Soluble protein levels in human Kasumi-1 cells after 6 h of venetoclax versus vehicle

Venetoclax is a BH3 mimetic that selectively inhibits the anti-apoptotic protein BCL-2, releasing pro-apoptotic proteins and triggering mitochondrial apoptosis. Kasumi-1 acute myeloid leukaemia cells were treated for 6 hours with venetoclax or DMSO vehicle. This comparison uses the unheated 37 °C samples of a thermal proteome profiling (IMPRINTS-CETSA) experiment, so it reflects the amount of each protein in the soluble fraction.

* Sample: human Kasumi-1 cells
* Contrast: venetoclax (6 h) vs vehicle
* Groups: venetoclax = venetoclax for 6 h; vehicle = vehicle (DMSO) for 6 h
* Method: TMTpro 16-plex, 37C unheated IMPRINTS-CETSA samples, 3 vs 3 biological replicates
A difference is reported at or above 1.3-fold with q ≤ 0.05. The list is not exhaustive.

Of 4171 proteins tested, 2 were higher and 1 lower in “venetoclax” than in “vehicle”.

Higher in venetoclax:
* B-cell receptor-associated protein 31 (BCAP31) [P51572] — 1.5×, 3/3 agree, q=0.0005
* NF-X1-type zinc finger protein NFXL1 (NFXL1) [Q6ZNB6] — 1.4×, 3/3 agree, q=0.003

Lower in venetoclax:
* Single-stranded DNA-binding protein, mitochondrial (SSBP1) [Q04837] — 1.4×, 3/3 agree, q=0.001

A handful of proteins pass the test, all with modest shifts. BCAP31 is an ER membrane protein that is cleaved by caspases early in apoptosis, so a change in its soluble amount may reflect processing rather than new synthesis. At this temperature, differences can arise from changes in either expression or solubility.